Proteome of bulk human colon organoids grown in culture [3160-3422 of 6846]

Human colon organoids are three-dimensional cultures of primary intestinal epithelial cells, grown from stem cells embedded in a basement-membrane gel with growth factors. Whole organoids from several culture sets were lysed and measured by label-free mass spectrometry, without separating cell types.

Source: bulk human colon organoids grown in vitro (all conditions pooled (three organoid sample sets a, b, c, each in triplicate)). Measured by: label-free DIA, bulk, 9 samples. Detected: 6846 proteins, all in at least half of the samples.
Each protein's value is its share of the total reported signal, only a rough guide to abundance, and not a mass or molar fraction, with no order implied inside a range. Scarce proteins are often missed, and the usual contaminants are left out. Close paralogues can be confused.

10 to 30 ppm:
- ATP-binding cassette sub-family B member 6 (ABCB6) [Q9NP58]
- Active breakpoint cluster region-related protein (ABR) [Q12979]
- Acyl-CoA dehydrogenase family member 10 (ACAD10) [Q6JQN1]
- Complex I assembly factor ACAD9, mitochondrial (ACAD9) [Q9H845]
- Lysosomal acid phosphatase (ACP2) [P11117]
- Androglobin (ADGB) [Q8N7X0]
- Pro-adrenomedullin (ADM) [P35318]
- ADP-ribosylhydrolase ARH3 (ADPRS) [Q9NX46]
- Protein ELYS (AHCTF1) [Q8WYP5]
- Retinaldehyde dehydrogenase 3 (ALDH1A3) [P47895]
- Aldehyde dehydrogenase, dimeric NADP-preferring (ALDH3A1) [P30838]
- Anaphase-promoting complex subunit 15 (ANAPC15) [P60006]
- AP-1 complex-associated regulatory protein (AP1AR) [Q63HQ0]
- AP-2 complex subunit alpha-2 (AP2A2) [O94973]
- Apolipoprotein L2 (APOL2) [Q9BQE5]
- DCC-interacting protein 13-alpha (APPL1) [Q9UKG1]
- RNA helicase aquarius (AQR) [O60306]
- Arfaptin-2 (ARFIP2) [P53365]
- Rho guanine nucleotide exchange factor 1 (ARHGEF1) [Q92888]
- Rho guanine nucleotide exchange factor 18 (ARHGEF18) [Q6ZSZ5]
- AT-rich interactive domain-containing protein 3B (ARID3B) [Q8IVW6]
- ADP-ribosylation factor-like protein 2-binding protein (ARL2BP) [Q9Y2Y0]
- Activating signal cointegrator 1 complex subunit 3 (ASCC3) [Q8N3C0]
- Set1/Ash2 histone methyltransferase complex subunit ASH2 (ASH2L) [Q9UBL3]
- ATP synthase peripheral stalk subunit b, mitochondrial (ATP5PB) [P24539]
- Renin receptor (ATP6AP2) [O75787]
- V-type proton ATPase 116 kDa subunit a 1 (ATP6V0A1) [Q93050]
- Ataxin-2 (ATXN2) [Q99700]
- Beta-1,4-galactosyltransferase 3 (B4GALT3) [O60512]
- Bcl-2-like protein 1 (BCL2L1) [Q07817]
- Apoptosis facilitator Bcl-2-like protein 14 (BCL2L14) [Q9BZR8]
- B-cell CLL/lymphoma 7 protein family member B (BCL7B) [Q9BQE9]
- Dual E2 ubiquitin-conjugating enzyme/E3 ubiquitin-protein ligase BIRC6 (BIRC6) [Q9NR09]
- Protein C10 (C12orf57) [Q99622]
- UPF0488 protein C8orf33 (C8orf33) [Q9H7E9]
- Calcium/calmodulin-dependent protein kinase type II subunit gamma (CAMK2G) [Q13555]
- Caspase recruitment domain-containing protein 19 (CARD19) [Q96LW7]
- Probable cysteine--tRNA ligase, mitochondrial (CARS2) [Q9HA77]
- Serine/threonine-protein kinase MRCK beta (CDC42BPB) [Q9Y5S2]
- Cadherin-3 (CDH3) [P22223]
- Cell surface hyaluronidase CEMIP2 (CEMIP2) [Q9UHN6]
- Protein cholesin (CHLSN) [Q9BRJ6]
- Charged multivesicular body protein 6 (CHMP6) [Q96FZ7]
- Cytosolic iron-sulfur assembly component 2A (CIAO2A) [Q9H5X1]
- Lipid scramblase CLPTM1L (CLPTM1L) [Q96KA5]
- Bifunctional coenzyme A synthase (COASY) [Q13057]
- COP9 signalosome complex subunit 7a (COPS7A) [Q9UBW8]
- Atypical kinase COQ8A, mitochondrial (COQ8A) [Q8NI60]
- Copine-1 (CPNE1) [Q99829]
- Beta/gamma crystallin domain-containing protein 2 (CRYBG2) [Q8N1P7]
- Cleavage stimulation factor subunit 3 (CSTF3) [Q12996]
- Carboxy-terminal domain RNA polymerase II polypeptide A small phosphatase 1 (CTDSP1) [Q9GZU7]
- CTP synthase 2 (CTPS2) [Q9NRF8]
- Procathepsin L (CTSL) [P07711]
- Cullin-4B (CUL4B) [Q13620]
- Cullin-5 (CUL5) [Q93034]
- Spliceosome-associated protein CWC27 homolog (CWC27) [Q6UX04]
- NADH-cytochrome b5 reductase 2 (CYB5R2) [Q6BCY4]
- CYFIP-related Rac1 interactor B (CYRIB) [Q9NUQ9]
- Lipoamide acyltransferase component of branched-chain alpha-keto acid dehydrogenase complex, mitochondrial (DBT) [P11182]
- DDB1- and CUL4-associated factor 5 (DCAF5) [Q96JK2]
- Deoxycytidylate deaminase (DCTD) [P32321]
- Dynactin subunit 4 (DCTN4) [Q9UJW0]
- Probable ATP-dependent RNA helicase DDX23 (DDX23) [Q9BUQ8]
- Disks large homolog 3 (DLG3) [Q92796]
- Protein DOP1B (DOP1B) [Q9Y3R5]
- Dipeptidyl peptidase 2 (DPP7) [Q9UHL4]
- Transcription factor E2F4 (E2F4) [Q16254]
- Enoyl-CoA delta isomerase 2 (ECI2) [O75521]
- Proteasome adapter and scaffold protein ECM29 (ECPAS) [Q5VYK3]
- Enhancer of mRNA-decapping protein 4 (EDC4) [Q6P2E9]
- Eukaryotic elongation factor 2 kinase (EEF2K) [O00418]
- EH domain-binding protein 1-like protein 1 (EHBP1L1) [Q8N3D4]
- Peroxisomal bifunctional enzyme (EHHADH) [Q08426]
- Eukaryotic translation initiation factor 1b (EIF1B) [O60739]
- Translation initiation factor eIF2B subunit gamma (EIF2B3) [Q9NR50]
- Elongator complex protein 1 (ELP1) [O95163]
- Elongator complex protein 4 (ELP4) [Q96EB1]
- Band 4.1-like protein 4B (EPB41L4B) [Q9H329]
- Exocyst complex component 1 (EXOC1) [Q9NV70]
- Exocyst complex component 4 (EXOC4) [Q96A65]
- Exocyst complex component 5 (EXOC5) [O00471]
- Squalene synthase (FDFT1) [P37268]
- FYVE, RhoGEF and PH domain-containing protein 4 (FGD4) [Q96M96]
- Fibroleukin (FGL2) [Q14314]
- Mitochondrial fission 1 protein (FIS1) [Q9Y3D6]
- Flotillin-1 (FLOT1) [O75955]
- Ketosamine-3-kinase (FN3KRP) [Q9HA64]
- Fibronectin type-III domain-containing protein 3A (FNDC3A) [Q9Y2H6]
- Forkhead box protein K1 (FOXK1) [P85037]
- Forkhead box protein O3 (FOXO3) [O43524]
- pre-rRNA 2'-O-ribose RNA methyltransferase FTSJ3 (FTSJ3) [Q8IY81]
- FYVE and coiled-coil domain-containing protein 1 (FYCO1) [Q9BQS8]
- Galactocerebrosidase (GALC) [P54803]
- Polypeptide N-acetylgalactosaminyltransferase 6 (GALNT6) [Q8NCL4]
- Galactose-1-phosphate uridylyltransferase (GALT) [P07902]
- Lysosomal acid glucosylceramidase (GBA1) [P04062]
- Glutaryl-CoA dehydrogenase, mitochondrial (GCDH) [Q92947]
- Geranylgeranyl pyrophosphate synthase (GGPS1) [O95749]
- Guanine nucleotide-binding protein G(I)/G(S)/G(T) subunit beta-2 (GNB2) [P62879]
- Golgi reassembly-stacking protein 1 (GORASP1) [Q9BQQ3]
- Glycogen [starch] synthase, muscle (GYS1) [P13807]
- Very-long-chain (3R)-3-hydroxyacyl-CoA dehydratase 2 (HACD2) [Q6Y1H2]
- 5'-deoxynucleotidase HDDC2 (HDDC2) [Q7Z4H3]
- Guanosine-3',5'-bis(diphosphate) 3'-pyrophosphohydrolase MESH1 (HDDC3) [Q8N4P3]
- HEAT repeat-containing protein 5A (HEATR5A) [Q86XA9]
- Huntingtin-interacting protein 1-related protein (HIP1R) [O75146]
- Non-histone chromosomal protein HMG-17 (HMGN2) [P05204]
- Hepatocyte nuclear factor 1-alpha (HNF1A) [P20823]
- HCLS1-binding protein 3 (HS1BP3) [Q53T59]
- Protein turtle homolog A (IGSF9) [Q9P2J2]
- Inositol polyphosphate 1-phosphatase (INPP1) [P49441]
- Interleukin-1 receptor-associated kinase 4 (IRAK4) [Q9NWZ3]
- Iron-responsive element-binding protein 2 (IREB2) [P48200]
- Ubiquitin-like protein ISG15 (ISG15) [P05161]
- Uncharacterized protein KIAA1143 (KIAA1143) [Q96AT1]
- Protein KRI1 homolog (KRI1) [Q8N9T8]
- Ragulator complex protein LAMTOR2 (LAMTOR2) [Q9Y2Q5]
- Low-density lipoprotein receptor (LDLR) [P01130]
- Endoplasmic reticulum junction formation protein lunapark (LNPK) [Q9C0E8]
- Leucine-rich repeat-containing protein 40 (LRRC40) [Q9H9A6]
- Protein LSM12 (LSM12) [Q3MHD2]
- Protein LSM14 homolog B (LSM14B) [Q9BX40]
- Complex III assembly factor LYRM7 (LYRM7) [Q5U5X0]
- Core histone macro-H2A.2 (MACROH2A2) [Q9P0M6]
- Membrane-associated guanylate kinase, WW and PDZ domain-containing protein 3 (MAGI3) [Q5TCQ9]
- Microtubule-associated protein 1S (MAP1S) [Q66K74]
- Dual specificity mitogen-activated protein kinase kinase 3 (MAP2K3) [P46734]
- MAP kinase-activated protein kinase 2 (MAPKAPK2) [P49137]
- Protein max (MAX) [P61244]
- DNA replication licensing factor MCM2 (MCM2) [P49736]
- Magnesium-dependent phosphatase 1 (MDP1) [Q86V88]
- MTOR-associated protein MEAK7 (MEAK7) [Q6P9B6]
- Methyl-CpG-binding protein 2 (MECP2) [P51608]
- Mediator of RNA polymerase II transcription subunit 11 (MED11) [Q9P086]
- Mediator of RNA polymerase II transcription subunit 28 (MED28) [Q9H204]
- Mediator of RNA polymerase II transcription subunit 29 (MED29) [Q9NX70]
- Methyltransferase-like 26 (METTL26) [Q96S19]
- Alpha-1,6-mannosylglycoprotein 6-beta-N-acetylglucosaminyltransferase A (MGAT5) [Q09328]
- Matrix metalloproteinase-15 (MMP15) [P51511]
- Large ribosomal subunit protein uL11m (MRPL11) [Q9Y3B7]
- Large ribosomal subunit protein bL19m (MRPL19) [P49406]
- Large ribosomal subunit protein mL38 (MRPL38) [Q96DV4]
- Large ribosomal subunit protein mL51 (MRPL51) [Q4U2R6]
- Small ribosomal subunit protein mS27 (MRPS27) [Q92552]
- Monofunctional C1-tetrahydrofolate synthase, mitochondrial (MTHFD1L) [Q6UB35]
- Microsomal triglyceride transfer protein large subunit (MTTP) [P55157]
- NEDD8-activating enzyme E1 regulatory subunit (NAE1) [Q13564]
- Neutral cholesterol ester hydrolase 1 (NCEH1) [Q6PIU2]
- SH2/SH3 adapter protein NCK1 (NCK1) [P16333]
- Nck-associated protein 1 (NCKAP1) [Q9Y2A7]
- NADH dehydrogenase [ubiquinone] 1 beta subcomplex subunit 9 (NDUFB9) [Q9Y6M9]
- Nuclear transcription factor Y subunit gamma (NFYC) [Q13952]
- Ephexin-1 (NGEF) [Q8N5V2]
- NHL repeat-containing protein 3 (NHLRC3) [Q5JS37]
- NIF3-like protein 1 (NIF3L1) [Q9GZT8]
- Nipped-B-like protein (NIPBL) [Q6KC79]
- Nucleolar protein 12 (NOL12) [Q9UGY1]
- BOS complex subunit NOMO1 (NOMO1) [Q15155]
- NudC domain-containing protein 1 (NUDCD1) [Q96RS6]
- Nuclear pore complex protein Nup160 (NUP160) [Q12769]
- Obscurin (OBSCN) [Q5VST9]
- tRNA N6-adenosine threonylcarbamoyltransferase (OSGEP) [Q9NPF4]
- Partitioning defective 3 homolog (PARD3) [Q8TEW0]
- Alpha-parvin (PARVA) [Q9NVD7]
- InaD-like protein (PATJ) [Q8NI35]
- Pericentriolar material 1 protein (PCM1) [Q15154]
- Sister chromatid cohesion protein PDS5 homolog B (PDS5B) [Q9NTI5]
- Prohibitin-2 (PHB2) [Q99623]
- PHD finger protein 6 (PHF6) [Q8IWS0]
- Phytanoyl-CoA dioxygenase, peroxisomal (PHYH) [O14832]
- Phosphatidylinositol 4-kinase type 2-beta (PI4K2B) [Q8TCG2]
- Plakophilin-4 (PKP4) [Q99569]
- Plasminogen receptor (KT) (PLGRKT) [Q9HBL7]
- Plastin-3 (PLS3) [P13797]
- Arginine/serine-rich protein PNISR (PNISR) [Q8TF01]
- DNA-directed RNA polymerases I, II, and III subunit RPABC2 (POLR2F) [P61218]
- Peptidyl-prolyl cis-trans isomerase G (PPIG) [Q13427]
- Protein phosphatase 1 regulatory subunit 12B (PPP1R12B) [O60237]
- RelA-associated inhibitor (PPP1R13L) [Q8WUF5]
- Serine/threonine-protein phosphatase 2A 56 kDa regulatory subunit alpha isoform (PPP2R5A) [Q15172]
- Serine/threonine-protein phosphatase 2A 56 kDa regulatory subunit delta isoform (PPP2R5D) [Q14738]
- Serine/threonine-protein phosphatase 2A 56 kDa regulatory subunit epsilon isoform (PPP2R5E) [Q16537]
- Serine/threonine-protein phosphatase 4 regulatory subunit 3A (PPP4R3A) [Q6IN85]
- 5'-AMP-activated protein kinase subunit gamma-1 (PRKAG1) [P54619]
- Serine protease 23 (PRSS23) [O95084]
- Peroxiredoxin-like 2A (PRXL2A) [Q9BRX8]
- Prostaglandin E synthase 2 (PTGES2) [Q9H7Z7]
- Protein-tyrosine kinase 6 (PTK6) [Q13882]
- 6-pyruvoyl tetrahydrobiopterin synthase (PTS) [Q03393]
- Queuosine 5'-phosphate N-glycosylase/hydrolase (QNG1) [Q5T6V5]
- Transcriptional regulator QRICH1 (QRICH1) [Q2TAL8]
- Ras-related protein Rab-1B (RAB1B) [Q9H0U4]
- RNA-binding protein 28 (RBM28) [Q9NW13]
- RNA-binding protein with multiple splicing (RBPMS) [Q93062]
- Transcription factor p65 (RELA) [Q04206]
- GTP-binding protein Rheb (RHEB) [Q15382]
- Rhophilin-2 (RHPN2) [Q8IUC4]
- E3 ubiquitin-protein ligase RNF113A (RNF113A) [O15541]
- Replication protein A 70 kDa DNA-binding subunit (RPA1) [P27694]
- Remodeling and spacing factor 1 (RSF1) [Q96T23]
- RNA 3'-terminal phosphate cyclase (RTCA) [O00442]
- Spliceosome associated factor 3, U4/U6 recycling protein (SART3) [Q15020]
- Saccharopine dehydrogenase-like oxidoreductase (SCCPDH) [Q8NBX0]
- Signal peptide, CUB and EGF-like domain-containing protein 2 (SCUBE2) [Q9NQ36]
- Protein transport protein Sec23B (SEC23B) [Q15437]
- Protein sel-1 homolog 1 (SEL1L) [Q9UBV2]
- Vesicle transport protein SFT2C (SFT2D3) [Q587I9]
- Nucleotide exchange factor SIL1 (SIL1) [Q9H173]
- Paired amphipathic helix protein Sin3a (SIN3A) [Q96ST3]
- Superkiller complex protein 2 (SKIC2) [Q15477]
- Solute carrier family 12 member 7 (SLC12A7) [Q9Y666]
- Monocarboxylate transporter 4 (SLC16A3) [O15427]
- Tricarboxylate transport protein, mitochondrial (SLC25A1) [P53007]
- Sodium- and chloride-dependent creatine transporter 1 (SLC6A8) [P48029]
- Sarcolemmal membrane-associated protein (SLMAP) [Q14BN4]
- SWI/SNF-related matrix-associated actin-dependent regulator of chromatin subfamily A member 5 (SMARCA5) [O60264]
- SWI/SNF-related matrix-associated actin-dependent regulator of chromatin subfamily E member 1 (SMARCE1) [Q969G3]
- Sorting nexin-27 (SNX27) [Q96L92]
- Signal peptidase complex subunit 3 (SPCS3) [P61009]
- SPRY domain-containing protein 4 (SPRYD4) [Q8WW59]
- Signal recognition particle receptor subunit alpha (SRPRA) [P08240]
- Cohesin subunit SA-2 (STAG2) [Q8N3U4]
- Signal-transducing adaptor protein 2 (STAP2) [Q9UGK3]
- Signal transducer and activator of transcription 6 (STAT6) [P42226]
- Serine/threonine-protein kinase 4 (STK4) [Q13043]
- Striatin-4 (STRN4) [Q9NRL3]
- Dolichyl-diphosphooligosaccharide--protein glycosyltransferase subunit STT3A (STT3A) [P46977]
- Syntaxin-binding protein 6 (STXBP6) [Q8NFX7]
- Formylglycine-generating enzyme (SUMF1) [Q8NBK3]
- Synaptotagmin-like protein 1 (SYTL1) [Q8IYJ3]
- Tapasin (TAPBP) [O15533]
- TBC1 domain family member 22A (TBC1D22A) [Q8WUA7]
- Cytotoxic granule associated RNA binding protein TIA1 (TIA1) [P31483]
- Transmembrane 9 superfamily member 1 (TM9SF1) [O15321]
- Thiol S-methyltransferase TMT1B (TMT1B) [Q6UX53]
- Tensin-1 (TNS1) [Q9HBL0]
- DNA topoisomerase 2-beta (TOP2B) [Q02880]
- Tripartite motif-containing protein 16 (TRIM16) [O95361]
- Thyroid receptor-interacting protein 6 (TRIP6) [Q15654]
- tRNA (guanine(10)-N(2))-methyltransferase TRMT11 (TRMT11) [Q7Z4G4]
- TSC22 domain family protein 2 (TSC22D2) [O75157]
- Gamma-tubulin complex component 6 (TUBGCP6) [Q96RT7]
- Tumor suppressor candidate 2 (TUSC2) [O75896]
- Ubiquitin-like modifier-activating enzyme 5 (UBA5) [Q9GZZ9]
- E3 ubiquitin-protein ligase UBR2 (UBR2) [Q8IWV8]
- UDP-glucuronosyltransferase 2B7 (UGT2B7) [P16662]
- 2-hydroxyacylsphingosine 1-beta-galactosyltransferase (UGT8) [Q16880]
- UBAP1-MVB12-associated (UMA)-domain containing protein 1 (UMAD1) [C9J7I0]
- Protein virilizer homolog (VIRMA) [Q69YN4]
- von Willebrand factor A domain-containing protein 1 (VWA1) [Q6PCB0]
- WD repeat and FYVE domain-containing protein 1 (WDFY1) [Q8IWB7]
- Ribosome biogenesis protein WDR12 (WDR12) [Q9GZL7]
- Exportin-4 (XPO4) [Q9C0E2]
- Protein YIPF3 (YIPF3) [Q9GZM5]
- Ubiquitin thioesterase OTU1 (YOD1) [Q5VVQ6]
- Zinc finger CCCH domain-containing protein 18 (ZC3H18) [Q86VM9]
- Zinc finger CCHC domain-containing protein 9 (ZCCHC9) [Q8N567]
- Zinc finger RNA-binding protein (ZFR) [Q96KR1]
- Zinc finger protein 143 (ZNF143) [P52747]
- Zinc finger protein 318 (ZNF318) [Q5VUA4]
- E3 ubiquitin-protein ligase ZNRF2 (ZNRF2) [Q8NHG8]
- Zinc finger ZZ-type and EF-hand domain-containing protein 1 (ZZEF1) [O43149]